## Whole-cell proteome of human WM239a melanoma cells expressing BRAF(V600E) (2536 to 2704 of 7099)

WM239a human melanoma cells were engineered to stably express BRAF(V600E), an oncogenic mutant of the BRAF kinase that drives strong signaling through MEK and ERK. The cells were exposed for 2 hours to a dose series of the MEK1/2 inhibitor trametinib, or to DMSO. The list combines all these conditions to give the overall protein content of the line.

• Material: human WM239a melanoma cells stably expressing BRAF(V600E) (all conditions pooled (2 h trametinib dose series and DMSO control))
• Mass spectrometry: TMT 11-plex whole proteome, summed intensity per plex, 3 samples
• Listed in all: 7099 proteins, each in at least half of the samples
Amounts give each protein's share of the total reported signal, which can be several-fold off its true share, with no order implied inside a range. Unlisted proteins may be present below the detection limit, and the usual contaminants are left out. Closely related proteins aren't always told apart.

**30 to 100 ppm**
• AATF Protein AATF
• ACOT13 Acyl-coenzyme A thioesterase 13
• ACSL1 Long-chain-fatty-acid--CoA ligase 1
• ADGRG1 Adhesion G-protein coupled receptor G1
• AKT1 RAC-alpha serine/threonine-protein kinase
• ALAD Delta-aminolevulinic acid dehydratase
• AP1S2 AP-1 complex subunit sigma-2
• APIP Methylthioribulose-1-phosphate dehydratase
• ARAP1 Arf-GAP with Rho-GAP domain, ANK repeat and PH domain-containing protein 1
• ARPC1A Actin-related protein 2/3 complex subunit 1A
• ATAD1 Outer mitochondrial transmembrane helix translocase
• AVL9 Late secretory pathway protein AVL9 homolog
• B2M Beta-2-microglobulin
• CARM1 Histone-arginine methyltransferase CARM1
• CCDC25 Coiled-coil domain-containing protein 25
• CD47 Leukocyte surface antigen CD47
• CDK11B Cyclin-dependent kinase 11B
• CDK4 Cyclin-dependent kinase 4
• CFAP20 Cilia- and flagella-associated protein 20
• CGGBP1 CGG triplet repeat-binding protein 1
• COG3 Conserved oligomeric Golgi complex subunit 3
• COL19A1 Collagen alpha-1(XIX) chain
• COX20 Cytochrome c oxidase assembly protein COX20, mitochondrial
• CTSL Procathepsin L
• CTTNBP2NL CTTNBP2 N-terminal-like protein
• CUTA Protein CutA
• DAP Death-associated protein 1
• DBR1 Lariat debranching enzyme
• DCAF7 DDB1- and CUL4-associated factor 7
• DHFR Dihydrofolate reductase
• EIF2AK4 eIF-2-alpha kinase GCN2
• ENSA Alpha-endosulfine
• ENY2 Transcription and mRNA export factor ENY2
• EXOC3 Exocyst complex component 3
• FAM114A1 Protein NOXP20
• FKBP11 Peptidyl-prolyl cis-trans isomerase FKBP11
• FMR1 Fragile X messenger ribonucleoprotein 1
• FNIP1 Folliculin-interacting protein 1
• GAA Lysosomal alpha-glucosidase
• GAK Cyclin-G-associated kinase
• GATAD2A Transcriptional repressor p66-alpha
• GIT1 ARF GTPase-activating protein GIT1
• GNE Bifunctional UDP-N-acetylglucosamine 2-epimerase/N-acetylmannosamine kinase
• GNL3L Guanine nucleotide-binding protein-like 3-like protein
• GPAA1 GPI-anchor transamidase component GPAA1
• GSTZ1 Maleylacetoacetate isomerase
• GYG1 Glycogenin-1
• HACL1 2-hydroxyacyl-CoA lyase 1
• HDGFL2 Hepatoma-derived growth factor-related protein 2
• HMGCL Hydroxymethylglutaryl-CoA lyase, mitochondrial
• HNMT Histamine N-methyltransferase
• IDH3G Isocitrate dehydrogenase [NAD] subunit gamma, mitochondrial
• IFT27 Intraflagellar transport protein 27 homolog
• INPPL1 Phosphatidylinositol 3,4,5-trisphosphate 5-phosphatase 2
• IPO8 Importin-8
• ISY1 Pre-mRNA-splicing factor ISY1 homolog
• KCTD12 BTB/POZ domain-containing protein KCTD12
• KIDINS220 Kinase D-interacting substrate of 220 kDa
• LARP4B La-related protein 4B
• LEMD3 Inner nuclear membrane protein Man1
• LIN7C Protein lin-7 homolog C
• LNPK Endoplasmic reticulum junction formation protein lunapark
• LPXN Leupaxin
• LRRC57 Leucine-rich repeat-containing protein 57
• LRRFIP2 Leucine-rich repeat flightless-interacting protein 2
• LSM4 U6 snRNA-associated Sm-like protein LSm4
• LZTS1 Leucine zipper putative tumor suppressor 1
• MCC Colorectal mutant cancer protein
• MDC1 Mediator of DNA damage checkpoint protein 1
• MIEF1 Mitochondrial dynamics protein MIEF1
• MMAB Corrinoid adenosyltransferase MMAB
• MOB4 MOB-like protein phocein
• MRPL14 Large ribosomal subunit protein uL14m
• MRPL46 Large ribosomal subunit protein mL46
• MRPL48 Large ribosomal subunit protein mL48
• MRPS16 Small ribosomal subunit protein bS16m
• MRPS28 Small ribosomal subunit protein bS1m
• MRPS31 Small ribosomal subunit protein mS31
• MTIF2 Translation initiation factor IF-2, mitochondrial
• MVK Mevalonate kinase
• NBAS NBAS subunit of NRZ tethering complex
• NCEH1 Neutral cholesterol ester hydrolase 1
• NCK2 Cytoplasmic protein NCK2
• NDRG3 Protein NDRG3
• NEK9 Serine/threonine-protein kinase Nek9
• NHERF1 Na(+)/H(+) exchange regulatory cofactor NHE-RF1
• NIP7 60S ribosome subunit biogenesis protein NIP7 homolog
• NOP14 Nucleolar protein 14
• NT5C3A Cytosolic 5'-nucleotidase 3A
• NT5E 5'-nucleotidase
• NUDT4 Diphosphoinositol polyphosphate phosphohydrolase 2
• NUP88 Nuclear pore complex protein Nup88
• OSBPL9 Oxysterol-binding protein-related protein 9
• OTUD6B Deubiquitinase OTUD6B
• OTUD7B OTU domain-containing protein 7B
• PELO Protein pelota homolog
• PEX14 Peroxisomal membrane protein PEX14
• PEX19 Peroxisomal biogenesis factor 19
• PHIP PH-interacting protein
• PLA2G4A Cytosolic phospholipase A2
• PML Protein PML
• POGZ Pogo transposable element with ZNF domain
• POLR1E DNA-directed RNA polymerase I subunit RPA49
• POLR2L DNA-directed RNA polymerases I, II, and III subunit RPABC5
• POP1 Ribonucleases P/MRP protein subunit POP1
• PPFIA1 Liprin-alpha-1
• PPIL4 Peptidyl-prolyl cis-trans isomerase-like 4
• PPP1R9B Neurabin-2
• PPP2R5E Serine/threonine-protein phosphatase 2A 56 kDa regulatory subunit epsilon isoform
• PREPL Prolyl endopeptidase-like
• PRKACA cAMP-dependent protein kinase catalytic subunit alpha
• PRMT3 Protein arginine N-methyltransferase 3
• PRXL2A Peroxiredoxin-like 2A
• PSMG2 Proteasome assembly chaperone 2
• PYCR1 Pyrroline-5-carboxylate reductase 1, mitochondrial
• RAB4A Ras-related protein Rab-4A
• RAB5B Ras-related protein Rab-5B
• RALB Ras-related protein Ral-B
• RANBP9 Ran-binding protein 9
• RBBP5 Retinoblastoma-binding protein 5
• RBM6 RNA-binding protein 6
• RBX1 E3 ubiquitin-protein ligase RBX1
• RCOR1 REST corepressor 1
• RFC1 Replication factor C subunit 1
• RNF40 E3 ubiquitin-protein ligase BRE1B
• RP2 Protein XRP2
• RTN1 Reticulon-1
• RTN4IP1 NAD(P)H oxidoreductase RTN4IP1, mitochondrial
• RUFY1 RUN and FYVE domain-containing protein 1
• SBNO1 Protein strawberry notch homolog 1
• SEL1L Protein sel-1 homolog 1
• SETD3 Actin-histidine N-methyltransferase
• SGO2 Shugoshin 2
• SH3BP1 SH3 domain-binding protein 1
• SHC1 SHC-transforming protein 1
• SLC67A1 Solute carrier family 67 member A1
• SLC8A3 Sodium/calcium exchanger 3
• SMARCD1 SWI/SNF-related matrix-associated actin-dependent regulator of chromatin subfamily D member 1
• SNX9 Sorting nexin-9
• SRRM1 Serine/arginine repetitive matrix protein 1
• STAM Signal transducing adapter molecule 1
• SYNE2 Nesprin-2
• TACC1 Transforming acidic coiled-coil-containing protein 1
• TARS2 Threonine--tRNA ligase, mitochondrial
• TEX264 Testis-expressed protein 264
• TIMM9 Mitochondrial import inner membrane translocase subunit Tim9
• TMA7 Translation machinery-associated protein 7
• TMEM106B Transmembrane protein 106B
• TMEM126A Transmembrane protein 126A
• TMEM165 Putative divalent cation/proton antiporter TMEM165
• TOMM20 Mitochondrial import receptor subunit TOM20 homolog
• TRIP4 Activating signal cointegrator 1
• TRPV4 Transient receptor potential cation channel subfamily V member 4
• TYR Tyrosinase
• UBE2C Ubiquitin-conjugating enzyme E2 C
• UBE2R2 Ubiquitin-conjugating enzyme E2 R2
• UBL4A Ubiquitin-like protein 4A
• USP8 Ubiquitin carboxyl-terminal hydrolase 8
• UTP18 U3 small nucleolar RNA-associated protein 18 homolog
• UTP25 U3 small nucleolar RNA-associated protein 25 homolog
• VAMP3 Vesicle-associated membrane protein 3
• VPS33B Vacuolar protein sorting-associated protein 33B
• XAB2 Pre-mRNA-splicing factor SYF1
• XRCC4 DNA repair protein XRCC4
• XRN1 5'-3' exoribonuclease 1
• YARS2 Tyrosine--tRNA ligase, mitochondrial
• ZC3H13 Zinc finger CCCH domain-containing protein 13
• ZC3H4 Zinc finger CCCH domain-containing protein 4
• ZFYVE16 Zinc finger FYVE domain-containing protein 16